Fat3 (Protocadherin Fat 3), Mus musculus

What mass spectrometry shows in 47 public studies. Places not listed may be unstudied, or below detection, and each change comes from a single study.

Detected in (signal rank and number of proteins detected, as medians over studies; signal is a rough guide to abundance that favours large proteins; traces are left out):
• dentate gyrus	#920 of 4700 (1 study)
• tenocytes	#1600 of 6200 (1 study)
• colon	#2600 of 8800 (1 study)
• cortical GFP-negative cells	#1900 of 3900 (2 studies, 930 to 2800)
• cytotoxic T cells	#2600 of 6800 (2 studies, 2600 to 2700)
• mIMCD3 cells	#2500 of 5400 (1 study)
• primary neurons	#3700 of 9200 (1 study)
• retina	#3500 of 7300 (3 studies, 3500 to 4000)
• brain	#3500 of 6900 (11 studies, middle half 3200 to 4000)
• hippocampus	#3900 of 8000 (2 studies, 3300 to 4500)
• prefrontal cortex	#3500 of 6300 (2 studies)
• cortical neurons	#3900 of 6900 (3 studies, 2100 to 4200)
• embryo head	#4100 of 7400 (1 study)
• cerebellum	#3900 of 6200 (2 studies, 3300 to 4400)
• thalamus	#4700 of 8800 (1 study)
• hippocampal neurons	#4600 of 8000 (1 study)
• cerebral cortex	#4400 of 6600 (5 studies, 1500 to 4800)
• B16-F10 cells	#5000 of 7400 (1 study)
• kidney	#6700 of 11000 (1 study)

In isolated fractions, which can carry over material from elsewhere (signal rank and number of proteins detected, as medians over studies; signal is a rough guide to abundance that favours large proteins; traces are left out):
• retina, membranes	#380 of 4200 (1 study)
• cerebral cortex, synaptoneurosomes	#1800 of 8600 (1 study)

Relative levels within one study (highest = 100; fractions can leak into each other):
• brain 100, kidney 43, liver 43
• fractions of 4T1 cells: small extracellular vesicles 100, motile vesicles 12, large extracellular vesicles 8, 2800 g pellet 7, down to blebbisomes 6

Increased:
• decellularized extracellular matrix of colon from mice | DSS colitis day 80 vs healthy | quantified only in DSS day 80 (n=5)
• EpCAM+ colonic epithelial cells sorted from distal colon of C57BL/6 mice | wild-type C. rodentium-attached cells (6 dpi) vs uninfected | 2.6x (n=3)
• EpCAM+ colonic epithelial cells sorted from distal colon of C57BL/6 mice | CRM12 C. rodentium-attached cells (6 dpi) vs uninfected | 2.1x (n=3)
• mouse embryonic fibroblasts and early iPSC colonies during reprogramming with Yamanaka factors | CYLD-deficient vs wild-type, day 3 of reprogramming | 3.4x (n=3)
• mouse embryonic fibroblasts and early iPSC colonies during reprogramming with Yamanaka factors | CYLD-deficient vs wild-type, day 4 of reprogramming | 2x (n=3)

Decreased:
• brain of C57BL/6J mice | 4 weeks vs 1 week of age | 2.6x (n=9)
• mouse embryonic fibroblasts and early iPSC colonies during reprogramming with Yamanaka factors | day 3 vs day 0 of reprogramming, wild-type | 5.4x (n=3)
• mouse embryonic fibroblasts and early iPSC colonies during reprogramming with Yamanaka factors | day 3 vs day 0 of reprogramming, CYLD-deficient | 3.1x (n=3)

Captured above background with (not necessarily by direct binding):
• primary hippocampal neurons from wild-type neonatal mice cultured to DIV12, biotinylated by antibody-guided proximity labeling | anti-IgLON5 antibody-induced IgLON5 cluster proximity labeling vs control IgG labeling | 5.2x (n=4)

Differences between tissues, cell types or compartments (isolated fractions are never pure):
• extracellular vesicles from mouse 4T1 breast cancer cells | MoVes vs small EVs | 7.7x lower (n=3)
• Mus musculus | kidney vs brain | 2.3x lower (n=2)
• Mus musculus | liver vs brain | 2.4x lower (n=2)

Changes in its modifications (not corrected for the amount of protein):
• S4268 phosphorylation (Q8BNA6): cortex of 4-6 week-old mice | TrkC D240A;D242A knock-in vs wild type | 1.3x lower (n=4)